== Lama5 Laminin subunit alpha-5 in Cricetulus griseus [G3HGW6] ==

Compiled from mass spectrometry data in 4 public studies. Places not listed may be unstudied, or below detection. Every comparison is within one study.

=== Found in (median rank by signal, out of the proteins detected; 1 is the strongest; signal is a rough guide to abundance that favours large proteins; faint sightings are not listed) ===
CHO-K1GS cells — #130 of 4700 (1 study)
CHO-K1 cells — #1000 of 3700 (4 studies, 350 to 2000)

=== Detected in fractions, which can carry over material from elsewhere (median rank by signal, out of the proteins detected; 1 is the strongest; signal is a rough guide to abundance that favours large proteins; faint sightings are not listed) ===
CHO-K1 cells, extracellular vesicles — #9 of 280 (1 study)

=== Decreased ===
stationary phase (168 h) vs exponential growth phase (96 h) [non-antibody-producing CHO-K1GS cells grown in shake-flask culture]: 4.2x (n=4)

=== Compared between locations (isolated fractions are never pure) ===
small extracellular vesicles vs microvesicles, logarithmic phase [Cricetulus griseus CHO-K1 cells]: 33x higher (n=2)
small extracellular vesicles vs microvesicles, late death phase [Cricetulus griseus CHO-K1 cells]: 15x higher (n=2)
small extracellular vesicles vs soluble host cell protein, logarithmic phase [Cricetulus griseus CHO-K1 cells]: 130x higher (n=2)